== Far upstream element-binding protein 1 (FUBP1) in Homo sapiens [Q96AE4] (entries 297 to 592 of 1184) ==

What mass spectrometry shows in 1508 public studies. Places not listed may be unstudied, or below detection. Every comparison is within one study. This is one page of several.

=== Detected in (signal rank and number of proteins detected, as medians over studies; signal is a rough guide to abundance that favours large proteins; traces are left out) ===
SKM-1 cells  rank 420 of 6000 (1 study)
oral squamous cell carcinoma tissue  rank 220 of 1700 (1 study)
UPMD2 cells  rank 300 of 3200 (1 study)
THP-1 cells (Homo sapiens with Semliki Forest virus)  rank 380 of 4900 (1 study)
kidney organoids  rank 340 of 3800 (2 studies, 190 to 490)
HGEK-16 gingival keratinocytes (Homo sapiens with Aggregatibacter aphrophilus with Aggregatibacter actinomycetemcomitans)  rank 320 of 3300 (1 study)
1BR3-hTERT cells  rank 470 of 7400 (1 study)
fibroblasts  rank 420 of 5700 (6 studies, 280 to 860)
liver sinusoidal endothelial cells  rank 450 of 6800 (1 study)
Caki-2 cells  rank 250 of 2100 (2 studies, 220 to 280)
brain microvascular endothelial cells  rank 380 of 4900 (5 studies, 250 to 430)
SUIT-2.028 cells  rank 230 of 1700 (1 study)
iPSC-derived midbrain dopaminergic neurons  rank 460 of 6800 (2 studies, 390 to 520)
HK-2 cells  rank 380 of 4600 (2 studies, 210 to 540)
H1944 cells  rank 290 of 2700 (1 study)
low-density neutrophils  rank 320 of 3200 (1 study)
N/TERT-1 keratinocytes  rank 460 of 6900 (1 study)
T2 cells  rank 380 of 4700 (1 study)
T24 cells  rank 300 of 3000 (3 studies, 130 to 440)
kidney tubules  rank 390 of 5000 (1 study)
HBEC3-KT cells  rank 380 of 4600 (1 study)
PeTa cells  rank 340 of 3700 (1 study)
SK-MEL-28 cells  rank 470 of 7000 (2 studies, 430 to 510)
kidney endothelial cells  rank 520 of 8500 (1 study)
LN-229 cells  rank 300 of 2900 (1 study)
A549 cells (Homo sapiens with Human adenovirus C serotype 5)  rank 420 of 5600 (1 study)
SUP-T1 cells  rank 290 of 2700 (2 studies, 240 to 340)
MM6 cells  rank 440 of 5900 (1 study)
HCT116 cells  rank 400 of 4900 (33 studies, middle half 300 to 500)
HT-29 cells  rank 480 of 7100 (6 studies, 220 to 760)
PL-21 cells  rank 430 of 5700 (1 study)
lung endothelial cells  rank 530 of 8500 (1 study)
HEK293 Flp-In cells  rank 520 of 8400 (1 study)
retinal pigment epithelium  rank 480 of 7100 (1 study)
activated CD4+ T cells  rank 340 of 3400 (1 study)
Huh7 cells  rank 460 of 6500 (14 studies, middle half 360 to 620)
ME-1 cells  rank 440 of 5800 (1 study)
HGEK-16 gingival keratinocytes  rank 320 of 3100 (1 study)
SK-N-SH cells (Homo sapiens with Japanese encephalitis virus)  rank 330 of 3200 (1 study)
UMRC-2 cells  rank 280 of 2400 (1 study)
MelJuSo cells  rank 410 of 5000 (2 studies, 320 to 500)
EOL-1 cells  rank 440 of 5900 (1 study)
iPSC-derived cardiomyocytes  rank 390 of 4600 (8 studies, middle half 190 to 580)
ACHN cells  rank 340 of 3400 (1 study)
SK-N-SH cells (Homo sapiens with West Nile virus)  rank 330 of 3200 (1 study)
SW1463 cells  rank 540 of 8600 (1 study)
EBC-1 cells  rank 420 of 5000 (2 studies, 270 to 560)
PEER cells  rank 340 of 3400 (1 study)
melanoma tumor  rank 310 of 2700 (1 study)
MM.1S cells  rank 440 of 5600 (8 studies, middle half 380 to 740)
A549 cells (Homo sapiens with Influenza B virus)  rank 430 of 5300 (1 study)
H226 cells  rank 330 of 3100 (1 study)
SK-BR-3 cells  rank 440 of 5600 (3 studies, 220 to 1400)
HFFF-TERT fibroblasts (Homo sapiens with Human betaherpesvirus 5)  rank 500 of 7000 (2 studies, 450 to 550)
ovarian carcinoma  rank 400 of 4400 (1 study)
dermal lymphatic endothelial cells  rank 410 of 4600 (1 study)
cultured cancer cells  rank 540 of 8300 (1 study)
ovarian clear cell carcinoma cells  rank 470 of 6100 (1 study)
CHME3 cells  rank 370 of 3800 (1 study)
liver endothelial cells  rank 550 of 8400 (1 study)
LNCaP-abl cells  rank 260 of 1900 (1 study)
N/TERT keratinocytes  rank 410 of 4700 (1 study)
KM12C cells  rank 500 of 6800 (1 study)
tumor pericytes  rank 450 of 5600 (1 study)
HGEK-16 gingival keratinocytes (Homo sapiens with Aggregatibacter actinomycetemcomitans)  rank 350 of 3300 (1 study)
differentiated neural progenitor cells  rank 470 of 5900 (1 study)
UPMM3 cells  rank 340 of 3200 (1 study)
hepatic progenitor cells  rank 350 of 3400 (1 study)
internal thoracic artery endothelial cells  rank 330 of 3000 (1 study)
MEG-01 cells  rank 520 of 7300 (2 studies, 500 to 540)
exocrine pancreas  rank 460 of 5800 (2 studies, 230 to 700)
NCI-H660 cells  rank 590 of 9500 (1 study)
MRC-5 cells  rank 420 of 4700 (2 studies, 370 to 470)
pancreatic ductal adenocarcinoma cells  rank 230 of 1400 (1 study)
U251 cells  rank 450 of 5400 (3 studies, 360 to 630)
HSMM-C3 cells  rank 390 of 4100 (1 study)
articular chondrocytes  rank 520 of 7200 (1 study)
HPDE cells  rank 310 of 2500 (1 study)
naive pluripotent stem cells  rank 400 of 4300 (1 study)
HFFF-TERT fibroblasts (Homo sapiens with Vaccinia virus)  rank 510 of 6900 (2 studies, 320 to 710)
cardiac endothelial cells  rank 560 of 8400 (1 study)
AsPC-1 cells  rank 390 of 4000 (3 studies, 360 to 740)
HUVEC  rank 480 of 6000 (7 studies, 330 to 640)
HCCLM3 cells  rank 470 of 5800 (1 study)
MOLM-13 cells  rank 430 of 4800 (4 studies, 260 to 520)
ARPE-19 cells  rank 500 of 6600 (2 studies, 450 to 560)
peripheral blood AML blasts  rank 460 of 5500 (1 study)
NCH82 cells  rank 320 of 2600 (1 study)
RKO cells  rank 430 of 4700 (8 studies, middle half 340 to 670)
NCI-H929 cells  rank 580 of 8500 (1 study)
melanoma  rank 540 of 7300 (3 studies, 200 to 550)
aortic endothelial cells  rank 490 of 6100 (2 studies, 440 to 540)
SQ20B cells  rank 360 of 3200 (1 study)
BEAS-2B cells  rank 320 of 2500 (3 studies, 180 to 420)
pancreatic islets  rank 430 of 4700 (3 studies, 210 to 460)
SK-N-SH cells  rank 360 of 3300 (1 study)
adipose tissue mast cells  rank 350 of 3000 (1 study)
trophoblast stem cells  rank 460 of 5200 (2 studies, 330 to 580)
A1847 cells  rank 420 of 4400 (1 study)
Hep3B2.1-7 cells  rank 520 of 6600 (1 study)
Caco-2 cells (Homo sapiens with Severe acute respiratory syndrome coronavirus 2)  rank 460 of 5100 (4 studies, 370 to 680)
H1792 cells  rank 350 of 2900 (1 study)
skin mast cells  rank 350 of 2900 (1 study)
COR-L24 cells  rank 590 of 8500 (1 study)
EGI-1 cells  rank 490 of 5800 (1 study)
bone marrow  rank 400 of 3800 (2 studies, 220 to 590)
OKF6/TERT1 cells  rank 420 of 4100 (1 study)
cancer cell lines  rank 540 of 6900 (2 studies, 370 to 720)
RD cells  rank 570 of 7700 (2 studies, 540 to 610)
endothelial colony forming cells  rank 600 of 8300 (1 study)
HCC827 cells  rank 440 of 4500 (2 studies, 240 to 630)
ES-2 cells  rank 460 of 4800 (1 study)
293T cells  rank 480 of 5400 (2 studies, 350 to 610)
pancreatic cancer cells  rank 520 of 6300 (3 studies, 270 to 560)
SCC61 cells  rank 380 of 3300 (1 study)
skin-derived mast cells  rank 420 of 4100 (1 study)
293T cells (Homo sapiens with Severe acute respiratory syndrome coronavirus 2)  rank 570 of 7600 (1 study)
HFFF-TERT fibroblasts  rank 550 of 6900 (2 studies, 340 to 750)
iPSC-derived cardiac cells  rank 540 of 6800 (1 study)
PANC-1 and stellate cell co-culture  rank 310 of 2200 (1 study)
451Lu cells  rank 420 of 4000 (1 study)
SeAx cells  rank 390 of 3500 (1 study)
SNU-C5 cells (Homo sapiens with Escherichia coli)  rank 630 of 9100 (1 study)
HPAC cells  rank 320 of 2400 (3 studies, 300 to 490)
NCM460 cells  rank 240 of 1300 (1 study)
CFPAC-1 cells  rank 310 of 2200 (2 studies, 300 to 320)
MV4-11 cells  rank 550 of 6700 (5 studies, 450 to 990)
SKOV3-IP1 cells  rank 530 of 6300 (1 study)
trophectoderm stem cells  rank 370 of 3000 (1 study)
JSQ-3 cells  rank 380 of 3300 (1 study)
A549 cells (Homo sapiens with Severe acute respiratory syndrome coronavirus 2)  rank 430 of 4100 (4 studies, 370 to 480)
synovial membrane  rank 560 of 7000 (1 study)
MIA PaCa-2 cells  rank 480 of 5100 (13 studies, middle half 350 to 580)
SNU-C5 cells  rank 610 of 8000 (1 study)
striatum  rank 200 of 840 (1 study)
valve interstitial cells  rank 600 of 7600 (1 study)
cartilage chondrocytes  rank 380 of 3100 (1 study)
breast tumor  rank 390 of 3200 (9 studies, middle half 290 to 500)
hTERT-BJ-5ta fibroblasts  rank 330 of 2300 (1 study)
mesangial cells  rank 570 of 6800 (1 study)
Caco-2 cells  rank 460 of 4500 (7 studies, 320 to 1900)
HMC3 cells  rank 620 of 8100 (2 studies, 590 to 650)
iPSC-derived midbrain progenitor cells  rank 570 of 6700 (1 study)
Caki-1 cells  rank 370 of 2800 (2 studies, 270 to 460)
blood outgrowth endothelial cells  rank 640 of 8300 (1 study)
ReN-derived astrocytes  rank 340 of 2300 (1 study)
BT-474 cells  rank 530 of 5800 (4 studies, 250 to 1100)
HepG2 cells  rank 530 of 5700 (20 studies, middle half 300 to 750)
Capan-2 cells  rank 350 of 2400 (3 studies, 280 to 350)
peripheral blood mononuclear cells  rank 540 of 5900 (5 studies, 180 to 710)
umbilical vein endothelial cells  rank 460 of 4100 (6 studies, 370 to 830)
monocytes  rank 380 of 2800 (3 studies, 180 to 770)
low-grade serous ovarian carcinoma cell lines  rank 530 of 5500 (1 study)
ML-2 cells  rank 550 of 5800 (1 study)
bone marrow stromal stem cells  rank 440 of 3700 (1 study)
SUIT-2 cells  rank 340 of 2300 (2 studies, 290 to 390)
hTERT RPE-1 cells  rank 610 of 7100 (3 studies, 430 to 620)
BPH1 cells  rank 290 of 1600 (1 study)
HMy2.C1R cells  rank 630 of 7700 (1 study)
HepAD38 cells  rank 480 of 4400 (1 study)
1411H cells  rank 330 of 2100 (1 study)
Hs 578T cells  rank 540 of 5600 (2 studies, 500 to 590)
ECRF24 cells  rank 420 of 3300 (1 study)
pancreatic duct-like organoids  rank 520 of 5200 (2 studies, 410 to 630)
RPTEC/TERT1 cells  rank 420 of 3300 (2 studies, 350 to 490)
induced hepatocytes  rank 560 of 5900 (1 study)
SW1990 cells  rank 610 of 7000 (1 study)
H4 cells  rank 520 of 5100 (1 study)
lateral ganglionic eminence  rank 200 of 770 (1 study)
UT-7 cells  rank 560 of 5900 (1 study)
skeletal muscle organoids  rank 220 of 920 (1 study)
chorionic villus  rank 190 of 680 (1 study)
Kasumi-1 cells  rank 490 of 4500 (3 studies, 240 to 3100)
gastric tumor tissue immune cells  rank 300 of 1600 (1 study)
OE19 cells  rank 420 of 3200 (1 study)
K029A cells  rank 600 of 6600 (1 study)
LPS141 cells  rank 610 of 6600 (1 study)
MCF10A cells  rank 440 of 3400 (11 studies, middle half 350 to 570)
Huh7 xenograft tumor (Homo sapiens with Mus musculus)  rank 500 of 4400 (1 study)
colon organoids  rank 440 of 3300 (3 studies, 260 to 620)
AML cells  rank 590 of 6000 (3 studies, 340 to 1700)
UPMM2 cells  rank 420 of 3000 (1 study)
JeKo-1 cells  rank 570 of 5500 (1 study)
HFF-1 cells (Homo sapiens with Human betaherpesvirus 5)  rank 550 of 5100 (1 study)
LN-18 cells  rank 370 of 2300 (1 study)
Hs 766T cells  rank 380 of 2400 (2 studies, 340 to 420)
intestine  rank 380 of 2400 (2 studies, 310 to 440)
bronchial epithelial cells (Homo sapiens with Severe acute respiratory syndrome coronavirus 2)  rank 570 of 5400 (1 study)
thyroid gland  rank 490 of 4000 (3 studies, 450 to 650)
NCI-H838 cells  rank 440 of 3100 (1 study)
epidermis  rank 370 of 2300 (3 studies, 290 to 1200)
OMM2.3 cells  rank 450 of 3300 (1 study)
H1975 cells  rank 430 of 3000 (1 study)
medial ganglionic eminence  rank 220 of 760 (1 study)
WPMY-1 cells  rank 430 of 3100 (1 study)
C-33 A cells  rank 290 of 1400 (1 study)
OVCAR-8 cells  rank 610 of 6000 (3 studies, 550 to 750)
SiHa cells (Homo sapiens with Human papillomavirus type 16)  rank 490 of 3900 (1 study)
GP2d cells  rank 620 of 6200 (1 study)
Huh7 cells (Homo sapiens with MERS coronavirus)  rank 660 of 6900 (1 study)
CaOV3 cells  rank 560 of 5000 (1 study)
pheochromocytoma cells  rank 480 of 3600 (1 study)
HBLAK cells  rank 390 of 2400 (1 study)
HCC1937 cells  rank 510 of 4100 (1 study)
osteoblasts  rank 670 of 7100 (1 study)
ChiPS4 cells  rank 500 of 3900 (1 study)
KMS-34 cells  rank 550 of 4700 (1 study)
olfactory neuroepithelial cells  rank 440 of 2900 (1 study)
NCI-H2030 cells  rank 610 of 5600 (2 studies, 550 to 660)
RCC4 cells  rank 650 of 6300 (1 study)
medulla-derived Silk-Ovarioids  rank 200 of 580 (1 study)
tonsil  rank 490 of 3600 (2 studies, 420 to 560)
pancreatic β-like cell spheroids  rank 400 of 2400 (1 study)
HaCaT cells  rank 360 of 2000 (8 studies, middle half 320 to 490)
cortex-derived Silk-Ovarioids  rank 200 of 580 (1 study)
MNT-1 cells  rank 630 of 5800 (2 studies, 280 to 970)
143B cells  rank 560 of 4500 (1 study)
CHLA-266 cells  rank 440 of 2700 (1 study)
CD8+ T cell clones  rank 440 of 2800 (1 study)
lung tumor  rank 580 of 4700 (5 studies, 280 to 650)
head and neck squamous cell carcinoma tumor  rank 800 of 9200 (1 study)
hepatocyte-like cells  rank 480 of 3300 (1 study)
bronchial epithelial cells (Homo sapiens with Severe acute respiratory syndrome-related coronavirus)  rank 620 of 5400 (1 study)
myoblasts (Homo sapiens with Zika virus)  rank 480 of 3300 (1 study)
C1R cells  rank 400 of 2200 (1 study)
urothelial cells  rank 730 of 7500 (1 study)
endothelial cells  rank 440 of 2700 (2 studies, 280 to 590)
urothelial cells (Homo sapiens with BK polyomavirus)  rank 740 of 7500 (1 study)
PL45 cells  rank 420 of 2500 (1 study)
colon goblet cells  rank 700 of 6800 (1 study)
KURAMOCHI cells  rank 610 of 5100 (1 study)
bronchial epithelial cells  rank 520 of 3700 (3 studies, 480 to 580)
craniopharyngioma  rank 520 of 3600 (1 study)
MCF7 and T47D cells  rank 740 of 7400 (1 study)
SK-OV-3 cells  rank 500 of 3400 (6 studies, 64 to 850)
CD4+ CAR-T cells  rank 610 of 5100 (1 study)
keratinocytes  rank 550 of 4100 (6 studies, 340 to 960)
TT cells  rank 770 of 8100 (1 study)
outer foreskin  rank 210 of 600 (1 study)
imBMEP-A cells  rank 510 of 3500 (1 study)
T47D cells  rank 560 of 4300 (8 studies, middle half 400 to 700)
mesenchymal stem cells  rank 690 of 6300 (3 studies, 330 to 770)
SK-HEP-1 cells  rank 520 of 3600 (1 study)
oral squamous cell carcinoma  rank 590 of 4600 (1 study)
THP-1 macrophages (Homo sapiens with Vaccinia virus)  rank 740 of 7200 (1 study)
glioma stem cells  rank 730 of 7000 (3 studies, 410 to 2700)
SCaBER cells  rank 640 of 5400 (1 study)
iPSC-derived microglia  rank 710 of 6500 (3 studies, 460 to 820)
coronary artery endothelial cells  rank 560 of 3900 (4 studies, 260 to 790)
HFFF2 cells  rank 730 of 6700 (1 study)
colorectal cancer organoids  rank 610 of 4600 (4 studies, 430 to 1000)
SW1710 cells  rank 450 of 2500 (1 study)
liver metastasis  rank 760 of 7000 (1 study)
placental villi (Homo sapiens with Zika virus)  rank 510 of 3200 (1 study)
bone marrow plasma cells  rank 640 of 4900 (2 studies, 120 to 1200)
dorsal subventricular zone  rank 250 of 770 (1 study)
OCI-AML3 cells  rank 600 of 4300 (3 studies, 300 to 2400)
rectal cancer  rank 580 of 4000 (1 study)
pancreas  rank 550 of 3600 (6 studies, 270 to 720)
DLD-1 cells  rank 560 of 3800 (9 studies, middle half 500 to 710)
dermal interstitial fluid  rank 330 of 1300 (1 study)
ascending colon  rank 440 of 2300 (1 study)
cultured breast cell line  rank 780 of 6900 (1 study)
prostate cancer organoids  rank 790 of 7100 (1 study)
inner foreskin  rank 230 of 580 (1 study)
synovial fibroblasts  rank 600 of 4100 (2 studies, 170 to 1000)
HFFF2 cells (Homo sapiens with Human betaherpesvirus 5)  rank 780 of 6800 (1 study)
cerebellar white matter  rank 280 of 890 (1 study)
skin fibroblasts  rank 590 of 3900 (8 studies, middle half 470 to 1000)
A673 cells  rank 730 of 5900 (2 studies, 480 to 980)
patient-derived glioblastoma cells  rank 610 of 4100 (1 study)
myoblasts  rank 490 of 2700 (2 studies, 470 to 510)
prostate tumor xenograft  rank 370 of 1500 (1 study)
proximal tubular epithelial cells  rank 770 of 6400 (1 study)
pancreatic tumor  rank 690 of 5100 (4 studies, 350 to 740)
fibroblasts (Homo sapiens with human cytomegalovirus)  rank 790 of 6600 (1 study)
kidney tubulointerstitium  rank 800 of 6800 (1 study)
lung adenocarcinoma cells  rank 730 of 5600 (3 studies, 320 to 1000)
colon  rank 580 of 3600 (8 studies, middle half 480 to 880)
cancer-associated fibroblasts  rank 800 of 6700 (2 studies, 560 to 1100)
epidermis of skin equivalent  rank 600 of 3700 (1 study)
uterine fluid  rank 480 of 2400 (1 study)
kidney tubular epithelial cells  rank 950 of 9200 (1 study)
THP-1 macrophages  rank 560 of 3200 (11 studies, middle half 390 to 740)
IGROV1 cells  rank 710 of 5200 (1 study)
esophagus  rank 670 of 4600 (4 studies, 390 to 900)
bone marrow mesenchymal stem cells  rank 630 of 4000 (3 studies, 420 to 980)
786-O cells  rank 430 of 1900 (2 studies, 360 to 500)
iPSC-derived neurons  rank 820 of 6800 (6 studies, 270 to 1800)
RH36 cells  rank 650 of 4300 (1 study)
renal proximal tubular epithelial cells  rank 870 of 7500 (1 study)
Hs68 cells  rank 340 of 1200 (1 study)
colon submucosa/wall  rank 560 of 3000 (1 study)
QH cells  rank 610 of 3500 (1 study)
RPE1 cells  rank 560 of 3000 (5 studies, 380 to 880)
pancreatic tumor epithelium  rank 580 of 3200 (1 study)